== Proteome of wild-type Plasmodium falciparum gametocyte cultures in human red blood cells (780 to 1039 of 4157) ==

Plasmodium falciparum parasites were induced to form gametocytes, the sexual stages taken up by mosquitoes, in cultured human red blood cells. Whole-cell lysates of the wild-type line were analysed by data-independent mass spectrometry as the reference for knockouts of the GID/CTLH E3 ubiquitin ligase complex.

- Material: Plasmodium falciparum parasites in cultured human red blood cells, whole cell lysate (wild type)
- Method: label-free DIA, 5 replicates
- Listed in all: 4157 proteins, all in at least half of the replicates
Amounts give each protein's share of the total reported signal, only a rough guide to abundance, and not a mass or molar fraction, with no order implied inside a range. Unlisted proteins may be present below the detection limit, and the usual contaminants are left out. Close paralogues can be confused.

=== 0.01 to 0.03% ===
- ADA (Adenosine deaminase)
- CDPK4 (Calcium-dependent protein kinase 4)
- coxI (Cytochrome b)
- FBPA (Fructose-bisphosphate aldolase)
- FKBP35 (Peptidyl-prolyl cis-trans isomerase FKBP35)
- FLN (Falcilysin)
- GPI8 (GPI-anchor transamidase)
- IscS (Cysteine desulfurase IscS)
- K1 (Potassium channel K1)
- LSM4 (U6 snRNA-associated Sm-like protein LSm4)
- MSP2 (Merozoite surface protein 2)
- MyoA (Myosin-A)
- PF11_0240 (Dynein heavy chain-like protein 2)
- PF13_0023 (Probable DNA-directed RNA polymerase II subunit RPB11)
- PF14_0444 (Uncharacterized protein PF3D7_1446700)
- PF3D7_0102200 (Ring-infected erythrocyte surface antigen)
- PF3D7_0103800 (Actin-related protein)
- PF3D7_0104200 (StAR-related lipid transfer protein)
- PF3D7_0104800 (Novel putative transporter 1, putative)
- PF3D7_0106100 (V-type proton ATPase subunit C)
- PF3D7_0106700 (Small ribosomal subunit assembling AARP2 protein)
- PF3D7_0111400 (Uncharacterized protein)
- PF3D7_0201900 (Erythrocyte membrane protein 3)
- PF3D7_0202400 (Translation-enhancing factor)
- PF3D7_0204200 (Uncharacterized protein)
- PF3D7_0205100 (Uncharacterized protein)
- PF3D7_0210000 (Secretory complex protein 61 gamma subunit)
- PF3D7_0211200 (Ras-related protein Rab-5A)
- PF3D7_0211500 (GAF domain-related protein, putative)
- PF3D7_0213100 (Protein SIS1)
- PF3D7_0214100 (Protein transport protein SEC31)
- PF3D7_0216400 (Vacuolar protein sorting-associated protein 45)
- PF3D7_0218200 (SUZ domain-containing protein, putative)
- PF3D7_0302100 (Serine/threonine protein kinase)
- PF3D7_0303000 (Vesicle-fusing ATPase)
- PF3D7_0303200 (Phosphatidate phosphatase)
- PF3D7_0308600 (Pre-mRNA-processing factor 19)
- PF3D7_0309300 (N2227-like protein, putative)
- PF3D7_0310600.1 (Eukaryotic translation initiation factor 3 subunit K)
- PF3D7_0318500 (Uncharacterized protein)
- PF3D7_0319700 (ABC transporter I family member 1, putative)
- PF3D7_0322000 (Peptidyl-prolyl cis-trans isomerase)
- PF3D7_0322700 (Uncharacterized protein)
- PF3D7_0407200 (Aminoacyl-tRNA hydrolase)
- PF3D7_0409400 (Chaperone protein DnaJ)
- PF3D7_0419500 (Uncharacterized protein)
- PF3D7_0419800 (60S ribosomal protein L7ae/L30e, putative)
- PF3D7_0420600 (Uncharacterized protein)
- PF3D7_0501800 (Protein HIRA)
- PF3D7_0503800 (60S ribosomal protein L31)
- PF3D7_0507700 (Nuclear protein localization protein 4, putative)
- PF3D7_0508300 (Triose phosphate transporter)
- PF3D7_0508700 (Pre-mRNA-processing ATP-dependent RNA helicase PRP5, putative)
- PF3D7_0515000 (Pre-mRNA-splicing factor CWC2, putative)
- PF3D7_0516800 (AP2 domain transcription factor AP2-O2, putative)
- PF3D7_0518200 (SWIB/MDM2 domain-containing protein)
- PF3D7_0518600 (WD repeat-containing protein 26, putative)
- PF3D7_0522100 (Uncharacterized protein)
- PF3D7_0522900 (Zinc finger protein, putative)
- PF3D7_0523400 (DnaJ protein, putative)
- PF3D7_0524700 (Mitochondrial import receptor subunit TOM22, putative)
- PF3D7_0525100 (Acyl-CoA synthetase)
- PF3D7_0527000 (DNA replication licensing factor MCM3, putative)
- PF3D7_0529900 (RING zinc finger protein, putative)
- PF3D7_0530200 (Phosphoenolpyruvate/phosphate translocator)
- PF3D7_0603100 (RNA-binding protein, putative)
- PF3D7_0607000 (Translation initiation factor IF-2, putative)
- PF3D7_0607400 (G-protein associated signal transduction protein, putative)
- PF3D7_0610200 (RNA-binding protein 25, putative)
- PF3D7_0611800 (Uncharacterized protein)
- PF3D7_0618600 (Rhomboid protease ROM10)
- PF3D7_0619700 (F-box domain-containing protein)
- PF3D7_0621100 (Uncharacterized protein)
- PF3D7_0624000 (Phosphotransferase)
- PF3D7_0624600 (SNF2 helicase, putative)
- PF3D7_0626700 (ATPase)
- PF3D7_0629800 (Cullin-like protein, putative)
- PF3D7_0630600 (DUF4205 domain-containing protein)
- PF3D7_0704400 (Phosphoinositide-binding protein, putative)
- PF3D7_0706000 (Importin-7, putative)
- PF3D7_0706400 (Ribosomal protein L37)
- PF3D7_0707300 (Rhoptry-associated membrane antigen)
- PF3D7_0707700 (E3 ubiquitin-protein ligase, putative)
- PF3D7_0711500 (Regulator of chromosome condensation, putative)
- PF3D7_0715800 (Drug/metabolite transporter DMT1, putative)
- PF3D7_0720500 (Uncharacterized protein)
- PF3D7_0721700 (Secreted ookinete protein, putative)
- PF3D7_0722200 (Rhoptry-associated leucine zipper-like protein 1)
- PF3D7_0726900 (Mitochondrial import inner membrane translocase subunit TIM50)
- PF3D7_0727800 (Cation transporting ATPase, putative)
- PF3D7_0730900 (EMP1-trafficking protein)
- PF3D7_0731100 (EMP1-trafficking protein)
- PF3D7_0805000 (Alpha/beta hydrolase, putative)
- PF3D7_0807600 (Uncharacterized protein)
- PF3D7_0807800 (26S proteasome regulatory subunit RPN10, putative)
- PF3D7_0808400 (Coatomer subunit epsilon, putative)
- PF3D7_0809700 (RuvB-like helicase)
- PF3D7_0813200 (CS domain protein, putative)
- PF3D7_0813400 (Uncharacterized protein)
- PF3D7_0814500 (Uncharacterized protein)
- PF3D7_0821000 (Dynamin N-terminal domain-containing protein)
- PF3D7_0822800 (U5 small nuclear ribonucleoprotein 40 kDa protein, putative)
- PF3D7_0824400 (Nucleoside transporter 2)
- PF3D7_0828800 (GPI-anchored micronemal antigen)
- PF3D7_0830500 (Sporozoite and liver stage tryptophan-rich protein, putative)
- PF3D7_0907400 (ATP-dependent protease ATPase subunit ClpY)
- PF3D7_0907500 (Stripes inner membrane complex protein)
- PF3D7_0907700 (Proteasome activator 28 subunit beta, putative)
- PF3D7_0909700 (FHA domain protein, putative)
- PF3D7_0912500 (SAP domain-containing protein, putative)
- PF3D7_0914400 (At4g15545-like C-terminal domain-containing protein)
- PF3D7_0914900 (BSD-domain protein, putative)
- PF3D7_0917500 (J domain-containing protein)
- PF3D7_0920000 (Elongation of fatty acids protein)
- PF3D7_0927200 (Zinc finger protein, putative)
- PF3D7_0928100 (Enkurin domain-containing protein)
- PF3D7_0931800 (Proteasome subunit beta type-6, putative)
- PF3D7_0934700 (UBX domain-containing protein, putative)
- PF3D7_0935800 (Cytoadherence linked asexual protein 9)
- PF3D7_1001900 (Pv-fam-h protein)
- PF3D7_1002400.1 (Transformer-2 protein homolog beta, putative)
- PF3D7_1003600 (Inner membrane complex protein 1c, putative)
- PF3D7_1004300 (E3 ubiquitin-protein ligase, putative)
- PF3D7_1006100 (CCR4-NOT transcription complex subunit 5, putative)
- PF3D7_1006700 (Uncharacterized protein)
- PF3D7_1007700 (AP2 domain transcription factor AP2-I)
- PF3D7_1008800 (Nucleolar protein 5, putative)
- PF3D7_1014600 (Transcriptional coactivator ADA2)
- PF3D7_1014900 (Uncharacterized protein)
- PF3D7_1017000 (DNA polymerase)
- PF3D7_1018300 (Peptidase, putative)
- PF3D7_1018500 (Pre-mRNA-splicing factor RDS3, putative)
- PF3D7_1018600 (tRNA(Phe) (4-demethylwyosine(37)-C(7)) aminocarboxypropyltransferase)
- PF3D7_1020200 (Uncharacterized protein)
- PF3D7_1022400 (Serine/arginine-rich splicing factor 4)
- PF3D7_1025300 (Aspartyl protease)
- PF3D7_1025600 (Cytochrome c oxidase copper chaperone, putative)
- PF3D7_1030000 (Transcription elongation factor SPT4, putative)
- PF3D7_1030500 (26S proteasome regulatory subunit RPN9, putative)
- PF3D7_1034000 (Sec1 family protein, putative)
- PF3D7_1102600 (Pv-fam-d protein)
- PF3D7_1104200 (Chromatin remodeling protein)
- PF3D7_1108500 (Succinate--CoA ligase)
- PF3D7_1110200 (Pre-mRNA-processing factor 6, putative)
- PF3D7_1112500 (RNA transcription, translation and transport factor protein, putative)
- PF3D7_1116000 (Rhoptry neck protein 4)
- PF3D7_1119000 (Acyl-CoA-binding protein, putative)
- PF3D7_1119300 (Splicing factor U2AF small subunit, putative)
- PF3D7_1119600 (ATP-dependent zinc metalloprotease FTSH, putative)
- PF3D7_1124100 (BEACH domain-containing protein, putative)
- PF3D7_1128100 (Prefoldin subunit 5, putative)
- PF3D7_1129200 (26S proteasome regulatory subunit RPN7, putative)
- PF3D7_1130500 (Component of oligomeric Golgi complex 2)
- PF3D7_1132000 (Ubiquitin-like protein, putative)
- PF3D7_1138500 (Protein phosphatase PPM2)
- PF3D7_1140500 (Myosin K, putative)
- PF3D7_1141200 (ATP synthase-associated protein, putative)
- PF3D7_1146800 (Uncharacterized protein)
- PF3D7_1146900 (Protein YIPF)
- PF3D7_1201000 (Plasmodium RESA N-terminal domain-containing protein)
- PF3D7_1203900 (Ubiquitin-conjugating enzyme E2)
- PF3D7_1205000 (Uncharacterized protein PF3D7_1205000)
- PF3D7_1205500 (Zinc finger protein, putative)
- PF3D7_1209700 (Transmembrane protein)
- PF3D7_1210600 (Kelch domain-containing protein)
- PF3D7_1213700 (DNA-directed RNA polymerases I, II, and III subunit RPABC3)
- PF3D7_1214100 (GPI ethanolamine phosphate transferase 3, putative)
- PF3D7_1214400 (ER membrane protein complex subunit 6)
- PF3D7_1216700 (Perforin-like protein 2)
- PF3D7_1218400 (Triose or hexose phosphate/phosphate translocator, putative)
- PF3D7_1219600 (Phospholipid-transporting ATPase)
- PF3D7_1223800 (Citrate/oxoglutarate carrier protein, putative)
- PF3D7_1224000 (GTP cyclohydrolase 1)
- PF3D7_1225200 (SANT domain-containing protein)
- PF3D7_1227700 (Uncharacterized protein)
- PF3D7_1227800 (Elongator complex protein 3, putative)
- PF3D7_1229300 (Rhoptry protein)
- PF3D7_1231300 (TOG domain-containing protein)
- PF3D7_1232200 (Dihydrolipoyl dehydrogenase)
- PF3D7_1233600 (Asparagine and aspartate rich protein 1)
- PF3D7_1238500 (Uncharacterized protein)
- PF3D7_1239600 (4-methyl-5-beta-hydroxyethylthiazole kinase)
- PF3D7_1241400 (RNA-binding protein, putative)
- PF3D7_1245100 (Kinesin-13, putative)
- PF3D7_1246400 (Myosin A tail domain interacting protein)
- PF3D7_1246800 (Signal recognition particle receptor subunit beta)
- PF3D7_1309500 (H/ACA ribonucleoprotein complex subunit)
- PF3D7_1310500 (ER membrane protein complex subunit 7, putative)
- PF3D7_1315600 (CDP-diacylglycerol--inositol 3-phosphatidyltransferase)
- PF3D7_1317100 (DNA helicase)
- PF3D7_1317400 (Zinc finger protein, putative)
- PF3D7_1325200 (L-lactate dehydrogenase)
- PF3D7_1326300 (RNA-binding protein, putative)
- PF3D7_1331600 (Very-long-chain (3R)-3-hydroxyacyl-CoA dehydratase)
- PF3D7_1332000 (Syntaxin, Qa-SNARE family)
- PF3D7_1336400 (RanBPM and CLTH-like protein, putative)
- PF3D7_1339900 (ABC transporter B family member 5, putative)
- PF3D7_1340800 (Mitochondrial pyruvate carrier)
- PF3D7_1340900 (Phosphate transporter)
- PF3D7_1345600 (Inner membrane complex protein)
- PF3D7_1345700 (Isocitrate dehydrogenase)
- PF3D7_1345900 (Kinetochore protein SPC25)
- PF3D7_1346000 (Dynactin subunit 2, putative)
- PF3D7_1346400 (VPS13 domain-containing protein, putative)
- PF3D7_1346600 (DUF6827 domain-containing protein)
- PF3D7_1348800 (E1-E2 ATPase, putative)
- PF3D7_1350200 (Small nuclear ribonucleoprotein E)
- PF3D7_1353400 (Ran-binding protein, putative)
- PF3D7_1357800 (T-complex protein 1 subunit delta)
- PF3D7_1357900 (Pyrroline-5-carboxylate reductase, putative)
- PF3D7_1358600 (Zinc finger protein, putative)
- PF3D7_1361000 (Protein arginine N-methyltransferase)
- PF3D7_1365700 (SNARE associated Golgi protein, putative)
- PF3D7_1366300 (Uncharacterized protein)
- PF3D7_1367000 (Suppressor of kinetochore protein 1, putative)
- PF3D7_1367100 (U1 small nuclear ribonucleoprotein 70 kDa homolog, putative)
- PF3D7_1368600 (Mitochondrial import inner membrane translocase subunit TIM9, putative)
- PF3D7_1368900 (Arabinogalactan protein)
- PF3D7_1369000 (Glycosylphosphatidylinositol anchor attachment 1 protein, putative)
- PF3D7_1369500 (Uncharacterized protein)
- PF3D7_1403200 (EGF_3 domain-containing protein)
- PF3D7_1403800 (Nuclear formin-like protein MISFIT, putative)
- PF3D7_1405900 (RNA-binding protein, putative)
- PF3D7_1406700 (Vacuolar protein sorting-associated protein 29)
- PF3D7_1407200 (t-SNARE coiled-coil homology domain-containing protein)
- PF3D7_1409900 (Phosphatidate cytidylyltransferase)
- PF3D7_1414000 (26S proteasome regulatory subunit RPN13, putative)
- PF3D7_1414500 (Atypical protein kinase, ABC-1 family, putative)
- PF3D7_1415300 (RNA-binding protein Nova-1, putative)
- PF3D7_1416400 (Uncharacterized protein)
- PF3D7_1416600 (Uncharacterized protein)
- PF3D7_1419400 (Uncharacterized protein)
- PF3D7_1422400 (Nrap protein domain-containing protein)
- PF3D7_1428300 (Proliferation-associated protein 2g4, putative)
- PF3D7_1432400 (Leucine-rich repeat protein)
- PF3D7_1435000 (Cytochrome c oxidase assembly protein COX15, putative)
- PF3D7_1439000 (Copper transporter)
- PF3D7_1440200 (Stromal-processing peptidase, putative)
- PF3D7_1447700 (Phospholipid/glycerol acyltransferase domain-containing protein)
- PF3D7_1448000 (U3 small nucleolar RNA-associated protein 12, putative)
- PF3D7_1448900 (Uncharacterized protein)
- PF3D7_1452500 (Syntaxin-6, putative)
- PF3D7_1452700 (U1 snRNP-associated protein, putative)
- PF3D7_1455500 (AP-1 complex subunit gamma, putative)
- PF3D7_1458100 (Protein PET117, putative)
- PF3D7_1459600 (ENTH domain-containing protein)
- PF3D7_1459800 (Bax inhibitor 1, putative)
- PF3D7_1460500 (Uncharacterized protein)
- PF3D7_1462600 (Uncharacterized protein)
- PF3D7_1467600 (Uncharacterized protein)
- PF3D7_1468900 (Zinc finger protein, putative)
- PF3D7_1469100 (SNARE protein)
- PF3D7_1472900 (Dihydroorotase)
- PF3D7_1474500 (Splicing factor 3A subunit 1, putative)
- PF92 (Merozoite surface protein P92)
- PFD6 (Probable prefoldin subunit 6)
- PFF0160c (Dihydroorotate dehydrogenase (quinone), mitochondrial)
- PIMMS43 (Ookinete surface protein PIMMS43)
- PTP7 (EMP1 trafficking protein-7)
- TEX1 (Trophozoite exported protein 1)